ydiJ – D-2-hydroxyglutarate dehydrogenase in Pseudomonas putida

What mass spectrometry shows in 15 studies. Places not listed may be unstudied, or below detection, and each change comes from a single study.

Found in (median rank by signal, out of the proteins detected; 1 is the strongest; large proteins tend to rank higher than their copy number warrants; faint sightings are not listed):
cultured cells	rank 770 of 2000 (15 studies, middle half 680 to 970)

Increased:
engineered Pseudomonas putida KT2440 strain grown in M9 minimal medium | L-malate added to D-alanine vs D-alanine alone | 2.7-fold (n=3)
Pseudomonas putida KT2440 wild-type cells carrying plasmid pTE518 | 2 g/L isoprenol vs glucose | 1.6-fold (n=2)
genome-reduced Pseudomonas putida KT2440 SEM1.4 cells grown on acetate minimal medium | acetate-evolved clone vs parental strain, both grown in 100 mM acetate | 2-fold (n=4)
genome-reduced Pseudomonas putida KT2440 SEM1.4 cells grown on acetate minimal medium | gacA E197K and fabB L77P double mutant vs parental strain, both grown in 100 mM acetate | 2.1-fold (n=4)

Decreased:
engineered Pseudomonas putida KT2440 strain 2162 cells | gacA deletion vs parent strain | 1.7-fold (n=4)
Pseudomonas putida KT2440 wild-type strain cultures | acetate vs glucose as carbon source | 4.3-fold (n=3)
cells of engineered Pseudomonas putida KT2440 strains | evolved strain LSM1 vs parental strain JE3692, both in glucose minimal medium | 1.6-fold (n=4)
cells of engineered Pseudomonas putida KT2440 strains | evolved strain LSM1 vs parental strain JE3692, both in high sugar mixture medium | 2.8-fold (n=4)
Pseudomonas putida KT2440 engineered strain 2595 | 24 h vs 8 h in deepwell plates | 2-fold (n=3)
Pseudomonas putida KT2440 engineered strain 2595 | 48 h vs 8 h in deepwell plates | 2.4-fold (n=3)
Pseudomonas putida KT2440 engineered strain 2595 | 24 h vs 8 h in tubes | 1.7-fold (n=3)
Pseudomonas putida KT2440 engineered strain 2595 | 48 h vs 8 h in tubes | 2.5-fold (n=3)
Pseudomonas putida KT2440 isoprenol-producing CRISPRi strains | CRISPRi of PP_0813, PP_0814 vs control strain | 2.9-fold (n=3)
Pseudomonas putida KT2440 isoprenol-producing CRISPRi strains | CRISPRi of PP_0813, PP_0815, PP_1317 vs control strain | 2.2-fold (n=3)
Pseudomonas putida KT2440 CRISPRi strains engineered for isoprenol production | CRISPRi PP_0368+PP_0528+PP_0812 vs control strain | 2.2-fold (n=3)
Pseudomonas putida KT2440 CRISPRi strains engineered for isoprenol production | CRISPRi PP_0368+PP_0751+PP_0812+PP_0815 vs control strain | 2.5-fold (n=3)
Pseudomonas putida KT2440 CRISPRi strains engineered for isoprenol production | CRISPRi PP_0368+PP_0751+PP_0812 vs control strain | 2.2-fold (n=3)
Pseudomonas putida KT2440 CRISPRi strains engineered for isoprenol production | CRISPRi PP_0368+PP_0751+PP_0813 vs control strain | 1.7-fold (n=3); this study has 12 more such comparisons
rhamnolipid-producing Pseudomonas putida JAG1 (KT2440 derivative) cells grown in M9 mineral medium | acetate vs glucose as sole carbon source | 1.5-fold (n=5)